**Tubulin beta-7 chain (TUBB7), Oryza sativa**

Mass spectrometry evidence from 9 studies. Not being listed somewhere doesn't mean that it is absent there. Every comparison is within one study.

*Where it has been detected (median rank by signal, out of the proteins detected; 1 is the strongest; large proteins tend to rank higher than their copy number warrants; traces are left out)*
  anther — #63 of 1700 (1 study)
  leaf (Oryza sativa with Magnaporthe oryzae) — #240 of 2300 (1 study)
  leaf — #730 of 6800 (6 studies, 230 to 4200)
  shoot (Oryza sativa with Rhizoctonia solani) — #640 of 4300 (1 study)
  shoot — #660 of 4300 (1 study)
  seed — #910 of 6000 (1 study)

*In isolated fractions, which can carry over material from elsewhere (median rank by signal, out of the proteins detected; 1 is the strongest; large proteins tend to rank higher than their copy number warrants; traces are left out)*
  shoot, extracellular vesicles (Oryza sativa with Rhizoctonia solani) — #620 of 3300 (1 study)
  shoot, extracellular vesicles — #780 of 3900 (1 study)

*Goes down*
  Schizotetranychus oryzae infestation vs control — leaves of greenhouse-grown Oryza sativa cv. Nipponbare plants — 1.6x (n=3)